**Rattus norvegicus Transmembrane protein 70 (Tmem70)**

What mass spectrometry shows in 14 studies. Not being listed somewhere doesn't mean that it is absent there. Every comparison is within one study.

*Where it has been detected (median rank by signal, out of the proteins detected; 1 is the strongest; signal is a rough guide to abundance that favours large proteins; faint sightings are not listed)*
atrial cardiomyocytes [no. 860 of 4400 (1 study)]
kidney tubules [no. 1700 of 5900 (1 study)]
kidney [no. 2000 of 7600 (2 studies, 1600 to 2400)]
heart [no. 1600 of 4600 (5 studies, 1000 to 2600)]
heart left ventricle [no. 1400 of 3300 (2 studies, 1400 to 1500)]
glomerulus [no. 2000 of 6200 (1 study)]
INS-1E cells [no. 3300 of 10000 (1 study)]
primitive heart tube [no. 3500 of 7100 (1 study)]
left ventricle [no. 3100 of 5400 (1 study)]
right atrium [no. 3500 of 5700 (1 study)]
right ventricle [no. 3600 of 5300 (1 study)]
left atrium [no. 3800 of 5600 (1 study)]
cardiomyocytes [no. 3800 of 5500 (1 study)]

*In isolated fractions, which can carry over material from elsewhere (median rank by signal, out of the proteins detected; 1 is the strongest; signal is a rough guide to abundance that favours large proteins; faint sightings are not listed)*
INS-1E cells, membranes [no. 1600 of 9300 (1 study)]

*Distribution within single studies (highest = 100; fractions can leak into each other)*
fractions of INS-1E cells: membranes 100, whole 38, nucleus 14, cytoplasm 4

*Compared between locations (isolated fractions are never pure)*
Rattus norvegicus INS-1E cells | cytoplasm vs total lysate | 13-fold lower (n=3)
Rattus norvegicus INS-1E cells | membrane fraction vs total lysate | 2.1-fold higher (n=3)
Rattus norvegicus INS-1E cells | nucleus vs total lysate | 2.8-fold lower (n=3)
heart tissue of rats | left atrium vs left ventricle | 1.6-fold lower (n=3)